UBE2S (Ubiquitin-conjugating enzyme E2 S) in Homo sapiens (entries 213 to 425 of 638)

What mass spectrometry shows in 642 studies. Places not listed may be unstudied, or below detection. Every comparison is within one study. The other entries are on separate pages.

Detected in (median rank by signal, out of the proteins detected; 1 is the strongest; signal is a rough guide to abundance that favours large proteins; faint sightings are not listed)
ML-2 cells; rank 2600 of 5800 (1 study)
RD cells; rank 3100 of 7700 (2 studies, 2900 to 3300)
A549 cells; rank 2900 of 6700 (22 studies, middle half 2100 to 3600)
U937 cells; rank 2600 of 5400 (6 studies, 2000 to 3300)
AML cells; rank 2800 of 6200 (2 studies, 1400 to 4100)
HLE-B3 cells; rank 2400 of 4600 (1 study)
Caco-2 cells (Homo sapiens with Severe acute respiratory syndrome coronavirus 2); rank 2500 of 4900 (3 studies, 2000 to 4100)
BJ-5ta cells; rank 2800 of 6400 (1 study)
H4 neuroglioma cells; rank 2100 of 3500 (1 study)
EA.hy926 cells; rank 3200 of 7900 (2 studies, 2800 to 3500)
GAMG cells; rank 3000 of 7000 (2 studies, 2000 to 4000)
Huh7 xenograft tumor (Homo sapiens with Mus musculus); rank 2400 of 4400 (1 study)
cervical squamous cell carcinoma cells; rank 2900 of 6300 (1 study)
imBMEP-A cells; rank 2100 of 3500 (1 study)
OVCAR-8 cells; rank 2900 of 6300 (2 studies, 2600 to 3200)
MEG-01 cells; rank 3100 of 7300 (2 studies, 1700 to 4500)
brain organoids (Homo sapiens with Oropouche virus); rank 2600 of 5200 (1 study)
Mono-Mac-6 cells; rank 2800 of 6000 (1 study)
NB4 cells; rank 2800 of 6000 (1 study)
KG-1 cells; rank 2800 of 6000 (1 study)
D283 Med cells; rank 3600 of 9600 (1 study)
LOUCY cells; rank 2200 of 3600 (1 study)
BT-474 cells; rank 3300 of 8000 (2 studies, 2500 to 4100)
KBM-7 cells; rank 3200 of 7500 (1 study)
KG-1a cells; rank 2900 of 6000 (1 study)
Kasumi-1 cells; rank 2700 of 5200 (2 studies, 2300 to 3100)
Caki-1 cells; rank 2200 of 3400 (1 study)
DKFZ-BT66 cells; rank 2900 of 5700 (1 study)
Ewing sarcoma cells; rank 3200 of 7300 (1 study)
H9 embryonic stem cells; rank 2600 of 4600 (1 study)
A431/CCKBR cells; rank 2300 of 3500 (1 study)
induced neurons; rank 3400 of 8000 (2 studies, 2000 to 4800)
H4 cells; rank 2700 of 5100 (1 study)
LNCaP AI cells; rank 3100 of 6700 (1 study)
blastocyst; rank 2900 of 5800 (1 study)
Capan-2 cells; rank 2700 of 4900 (1 study)
NCI-H2030 cells; rank 2900 of 5600 (2 studies, 2000 to 3800)
IMR-90 cells; rank 3300 of 7500 (1 study)
MCF10A cells; rank 3300 of 7400 (3 studies, 3100 to 5100)
2-cell embryo; rank 3000 of 6100 (1 study)
A549 cells (Homo sapiens with Severe acute respiratory syndrome coronavirus 2); rank 2600 of 4500 (3 studies, 2300 to 4000)
RS4;11 cells; rank 3000 of 5800 (1 study)
EOL-1 cells; rank 3000 of 5900 (1 study)
pelvis; rank 2900 of 5400 (1 study)
HPAF-II cells; rank 2800 of 4900 (1 study)
MM.1S cells; rank 3000 of 5900 (7 studies, 1800 to 4100)
Huh7 cells (Homo sapiens with MERS coronavirus); rank 3300 of 6900 (1 study)
MCF-7 cells; rank 3200 of 6400 (17 studies, middle half 2400 to 3500)
ACHN cells; rank 2300 of 3400 (1 study)
bladder cancer cell lines; rank 2800 of 4900 (1 study)
SK-OV-3 cells; rank 2800 of 4800 (3 studies, 2400 to 3100)
SKOV3-IP1 cells; rank 3200 of 6300 (1 study)
SU.86.86 cells; rank 3600 of 7900 (1 study)
SIG-M5 cells; rank 3100 of 5800 (1 study)
glioma stem cells; rank 3400 of 7000 (3 studies, 2200 to 3600)
SK-BR-3 cells; rank 3000 of 5600 (1 study)
bone marrow mesenchymal stem cells; rank 3000 of 5500 (2 studies, 2400 to 3600)
LP-1 cells; rank 3700 of 8100 (1 study)
iPSC-derived podocytes; rank 2400 of 3400 (1 study)
NALM-6 cells; rank 3700 of 8100 (1 study)
cultured breast cell line; rank 3400 of 6900 (1 study)
gastric cancer cell lines; rank 3600 of 7500 (1 study)
NCI-H1568 cells; rank 3500 of 7200 (1 study)
BT-20 cells; rank 3200 of 6000 (2 studies, 2200 to 4200)
HUVEC; rank 3400 of 6800 (2 studies, 2400 to 4400)
COR-L24 cells; rank 3800 of 8500 (1 study)
pericytes (Homo sapiens with Severe acute respiratory syndrome coronavirus 2); rank 3400 of 6500 (1 study)
RPE-1 cells; rank 2800 of 4600 (1 study)
HPAC cells; rank 3300 of 6100 (1 study)
Ishikawa cells; rank 3100 of 5400 (2 studies, 1700 to 4400)
SW1990 cells; rank 3500 of 7000 (1 study)
SCC13 cells; rank 2800 of 4400 (1 study)
vertebra; rank 3200 of 5700 (1 study)
HFFF-TERT fibroblasts (Homo sapiens with human cytomegalovirus); rank 3600 of 7300 (1 study)
PSN1 cells; rank 4000 of 8900 (1 study)
peripheral blood leukemia cells; rank 3200 of 5800 (1 study)
A549-hACE2 cells (Homo sapiens with Severe acute respiratory syndrome coronavirus 2); rank 3500 of 6700 (1 study)
NBL-S cells; rank 2700 of 3900 (1 study)
MV4-11 cells; rank 3400 of 6300 (6 studies, 1400 to 4700)
Caco-2 cells; rank 3200 of 5700 (4 studies, 1300 to 4500)
cholangiocytes; rank 3700 of 7500 (1 study)
iPSC-derived midbrain progenitor cells; rank 3500 of 6700 (1 study)
HFF-1 cells (Homo sapiens with Human betaherpesvirus 5); rank 3100 of 5100 (1 study)
A549-hACE2 cells; rank 3600 of 6700 (1 study)
143B cells; rank 2900 of 4500 (1 study)
T2 cells; rank 3000 of 4700 (1 study)
pericytes (Homo sapiens with Human immunodeficiency virus 1 with Severe acute respiratory syndrome coronavirus 2); rank 3500 of 6500 (1 study)
OCI-AML3 cells; rank 2900 of 4300 (3 studies, 2400 to 3100)
PEO1 cells; rank 3500 of 6300 (1 study)
OVCAR-3 cells; rank 4100 of 8700 (2 studies, 3700 to 4500)
SK-N-BE(2) cells; rank 3600 of 6600 (2 studies, 2900 to 4200)
THP-1 cells (Homo sapiens with Semliki Forest virus); rank 3100 of 4900 (1 study)
NB1 cells; rank 4100 of 8300 (2 studies, 4000 to 4100)
double-positive cells; rank 3400 of 5800 (1 study)
H441 cells; rank 3900 of 7700 (2 studies, 3700 to 4100)
Hep3B2.1-7 cells; rank 3600 of 6600 (1 study)
TT cells; rank 4000 of 8100 (1 study)
TIG-3 cells; rank 3700 of 6700 (1 study)
OCI-Ly1 cells; rank 4000 of 7900 (1 study)
mesenchymal stem cells; rank 3600 of 6300 (1 study)
KURAMOCHI cells; rank 3200 of 5100 (1 study)
LS1034 cells; rank 4000 of 7900 (1 study)
Calu-3 cells; rank 3900 of 7400 (2 studies, 3700 to 4100)
medulloblastoma; rank 4000 of 7700 (2 studies, 3000 to 5000)
MCF7 and T47D cells; rank 3900 of 7400 (1 study)
OCI-AML2 cells; rank 3500 of 6100 (1 study)
cerebral organoids; rank 3600 of 6100 (4 studies, 3000 to 4900)
JeKo-1 cells; rank 3400 of 5500 (1 study)
SK-N-SH cells (Homo sapiens with Severe acute respiratory syndrome coronavirus 2); rank 3100 of 4600 (1 study)
HFFF-TERT fibroblasts (Homo sapiens with Human betaherpesvirus 5); rank 3900 of 7000 (2 studies, 3700 to 4000)
fibroblasts; rank 3900 of 7200 (2 studies, 3900 to 4000)
MOLM-13 cells; rank 3600 of 5800 (3 studies, 540 to 3900)
HFF-1 cells; rank 3800 of 6500 (2 studies, 1800 to 5700)
KM12L4a cells; rank 3500 of 5600 (1 study)
SW1463 cells; rank 4400 of 8600 (1 study)
T47D cells; rank 3600 of 5700 (2 studies, 3500 to 3600)
LM3 cells; rank 3400 of 5300 (1 study)
A-498 cells; rank 3400 of 5300 (2 studies, 2100 to 4800)
SNU-423 cells; rank 3800 of 6600 (1 study)
SCaBER cells; rank 3500 of 5400 (1 study)
Panc 10.05 cells; rank 3500 of 5500 (1 study)
embryoid bodies; rank 4000 of 7200 (1 study)
1BR3-hTERT cells; rank 4100 of 7400 (1 study)
skin fibroblasts; rank 3900 of 6800 (2 studies, 3000 to 4800)
BT-549 cells; rank 3800 of 6100 (2 studies, 3000 to 4500)
Calu-3 cells (Homo sapiens with Severe acute respiratory syndrome coronavirus 2); rank 4200 of 7400 (3 studies, 3800 to 4700)
stem cell-derived cerebral organoids; rank 3600 of 5600 (1 study)
OV231 cells; rank 4100 of 7200 (1 study)
NCI-H292 cells; rank 3700 of 6000 (1 study)
LS180 cells; rank 5100 of 11000 (1 study)
osteoblasts; rank 4100 of 7100 (1 study)
neurons; rank 3700 of 5800 (1 study)
GP2d cells; rank 3900 of 6200 (1 study)
iPSC-derived cardiac cells; rank 4100 of 6800 (1 study)
JJN-3 cells; rank 4600 of 8400 (1 study)
Ewing sarcoma xenograft tumors (Homo sapiens with Mus musculus); rank 3800 of 5600 (1 study)
pericytes; rank 4200 of 6500 (1 study)
colon organoids; rank 4500 of 7500 (1 study)
telencephalic organoids; rank 4000 of 5900 (1 study)
ovarian tumor; rank 4800 of 8100 (2 studies, 4600 to 5000)
umbilical vein endothelial cells; rank 4300 of 6500 (1 study)
HepG2 cells; rank 4900 of 7900 (4 studies, 3400 to 5200)
HMy2.C1R cells; rank 4900 of 7700 (1 study)
CD4+ T cells; rank 4900 of 7700 (1 study)
NCI-H929 cells; rank 5300 of 8500 (1 study)
RC-K8 cells; rank 5400 of 7800 (1 study)
lung; rank 5800 of 8800 (1 study)
brain endothelial cells; rank 5700 of 8500 (1 study)
KYSE-270 cells; rank 5700 of 8300 (1 study)
aortic endothelial cells; rank 5900 of 8600 (1 study)

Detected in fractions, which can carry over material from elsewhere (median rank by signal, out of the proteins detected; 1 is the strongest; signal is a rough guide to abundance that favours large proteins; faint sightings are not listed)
WI-26 fibroblasts, culture medium; rank 330 of 2000 (1 study)
HEK293 cells, soluble fraction; rank 1200 of 4200 (1 study)

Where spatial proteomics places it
nucleus; U2OS cells, Flp-In 293 cells, CFBE41o- cells

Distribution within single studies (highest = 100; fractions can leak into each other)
MDA-MB-157 cells 100, SUM149PT cells 80, BT-20 cells 77, HCC38 cells 76, down to T47D cells 38
BT-549 cells 100, HCC1937 cells 96, MDA-MB-468 cells 72, MDA-MB-231 cells 72, down to SUM185PE cells 51
induced pluripotent stem cells 100, embryoid bodies 60, foreskin fibroblasts 27
embryonic stem cells 100, embryoid bodies 52, foreskin fibroblasts 48
embryonic stem cells 100, foreskin fibroblasts 40, embryoid bodies 33
U-937 cells 100, UT-7 cells 93, PLB-985 cells 71, SD-1 cells 69, down to ME-1 cells 18
SK-MEL-1 cells 100, SH-4 cells 99, SK-MEL-3 cells 65, RPMI-7951 cells 28, down to A375 cells 15
Jurkat cells 100, A3 cells 75, MOLT-17 cells 71, HPB-ALL cells 71, down to COG-LL-394h cells 27
SU.86.86 cells 100, COR-L24 cells 90, TT cells 79, KYSE-270 cells 23
induced pluripotent stem cells 100, HUVEC 26
Jurkat cells 100, HEK293T cells 68, CAL-33 cells 41, SK-N-AS cells 32
HCT116 cells 100, HEK293T cells 80, U2OS cells 49, RPE1 cells 31
HLF cells 100, PH5CH hepatocytes 89, HLE cells 76, HuH-6 cells 75, down to HepG2 cells 5
BLM cells 100, LPS141 cells 69, SK-MEL-147 cells 52, SK-MEL-2 cells 42, down to MCF7 cells 8
PANC-1 cells 100, MIA PaCa-2 cells 68, HPAC cells 49, SW1990 cells 45, down to AsPC-1 cells 7
K562 cells 100, RKO cells 92, U2OS cells 57, HEK293 cells 39, down to HepG2 cells 2
PH5CH-LTm cells 100, HLF cells 88, PH5CH cells 78, PH5CM-LTb1 cells 76, down to HepG2 cells 4
NCI-H1975 cells culture medium 100, NCI-H23 cells culture medium 87, NCI-H1437 cells culture medium 25
CaOV3 cells 100, JHOC-5 cells 99, ES-2 cells 93, OVSAHO cells 73, down to KURAMOCHI cells 37

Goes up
22Rv1 prostate cancer cells vs benign RWPE-1 cells, both in MEM, in human 22Rv1 prostate cancer cells vs human RWPE-1 benign prostate epithelial cells: 3.4-fold (n=3)
ITM2B knockdown vs control, in migrasomes purified from human 786-O renal carcinoma cells: 2.1-fold (n=3)
thalidomide-degrader-resistant vs parental, in human A1847 ovarian cancer cells: 1.6-fold (n=4)
CR-1-31-B (10 nM, 36 h) vs DMSO, in human A375 melanoma cells: 2.5-fold (n=4)
NS1 G184R vs NS1 G184 virus (F103/M106 background), in human A549 cells: 2.2-fold (n=6)
EBV infection (2 days) vs uninfected, in primary B cells isolated from human peripheral blood and cultured: 5-fold (n=3)
EBV infection (4 days) vs uninfected, in primary B cells isolated from human peripheral blood and cultured: 12-fold (n=3)
EBV infection (7 days) vs uninfected, in primary B cells isolated from human peripheral blood and cultured: 9.1-fold (n=3)
EBV infection (14 days) vs uninfected, in primary B cells isolated from human peripheral blood and cultured: 7.6-fold (n=3)
EBV infection (28 days) vs uninfected, in primary B cells isolated from human peripheral blood and cultured: 4.7-fold (n=3)
alpha variant SARS-CoV-2 (7 days) vs not infected, in human Calu-3 lung adenocarcinoma cells: 1.4-fold (n=3)
covalent PIN1 inhibitor CL41 vs DMSO, in cultured human cells: 1.4-fold (n=2)
Sendai virus (8 h) vs uninfected, in human fibroblast cells: 1.3-fold (n=2)
BRG1 knockout after 8 months vs early time point, in human HCT116 colorectal cancer cells: 1.9-fold (n=2)
heat shock vs control, in crude chromatin fraction of human HEK293 cells: 5.7-fold (n=3)
heat shock followed by recovery vs control, in crude chromatin fraction of human HEK293 cells: 5.1-fold (n=3)
MG132 vs untreated, in wild type, in mitochondria isolated from human HEK293 cells: 1.5-fold (n=3)
hypoxia (1% O2, 1 week) vs normoxia (21% O2), in human HEK293 wild-type cells: 1.5-fold (n=3)
chronic heat stress 39 °C for 1 day vs 37 °C, wild type, in human HEK293T cells: 1.9-fold (n=3)
NDUFS2 knockout vs wild type, in human HEK293T cells: 1.5-fold (n=3)
MG132 vs DMSO in complete medium, in human HEK293T cells: 3.8-fold (n=4)
MLN4924 vs DMSO in complete medium, in human HEK293T cells: 2.1-fold (n=4)
MG132 vs DMSO in cysteine-free medium, in human HEK293T cells: 4.3-fold (n=4)
0.2 mM CoCl2 (24 h) vs untreated, in human HEK293T cells: 1.6-fold (n=3)
HCMV infection (72 h) vs mock, in wild-type cells, in human HFF-1 foreskin fibroblasts: quantified only in WT HCMV 72h (n=4)
HCMV infection (48 h) vs mock, in ZAP knockout cells, in human HFF-1 foreskin fibroblasts: quantified only in KO HCMV 48h (n=4)
HCMV infection (72 h) vs mock, in ZAP knockout cells, in human HFF-1 foreskin fibroblasts: quantified only in KO HCMV 72h (n=4)
MG132 (from 2 h after infection) vs no MG132, in vaccinia virus infection at 12 h, in human HFFF-TERT fibroblasts: 2.3-fold (n=3)
elesclomol with CuCl2 vs vehicle (DMSO), in human HT-1080 fibrosarcoma cells: 2.3-fold (n=3)
NCGC-6782 (1 µM, 24 h) vs DMSO, in human HT-1080 cells: 2.5-fold (n=4)
6 h (S phase) vs 0 h after release from palbociclib arrest, in human hTERT-RPE-1 cells synchronised with palbociclib: 1.7-fold (n=2)
10 h (G2) vs 0 h after release from palbociclib arrest, in human hTERT-RPE-1 cells synchronised with palbociclib: 2.4-fold (n=2)
15 h (M/early G1) vs 0 h after release from palbociclib arrest, in human hTERT-RPE-1 cells synchronised with palbociclib: 2.9-fold (n=2)
8 uM Bortezomib (4 h) vs untreated, proliferative cells, in human IMR90 lung fibroblasts: 1.6-fold (n=4)
8 uM Bortezomib (4 h) vs untreated, senescent cells, in human IMR90 lung fibroblasts: 1.8-fold (n=4)
ATG12 knockout vs wild type, in day-12 induced neurons derived from human H9 embryonic stem cells: 1.9-fold (n=3)
iPSC 201B7 vs parental dermal fibroblasts, in human induced pluripotent stem cells 201B7 vs human dermal fibroblasts HDF1388 in culture: 13-fold (n=3)
passage 0 vs day 17 of differentiation, in human induced pluripotent stem cells differentiated into keratinocytes in culture: 2-fold (n=5)
day 1 vs day 0 of doxycycline-induced NGN3 differentiation, in human NGN3-inducible iPSC-derived neurons (NGN3m line) differentiated in culture: 1.6-fold (n=3)
erdafitinib-resistant vs parental, in human JMSU1 bladder cancer cells: 1.6-fold (n=3)
chronic BRAF-inhibitor resistant vs parental, both DMSO-treated, in human K029A melanoma cells: 1.6-fold (n=3)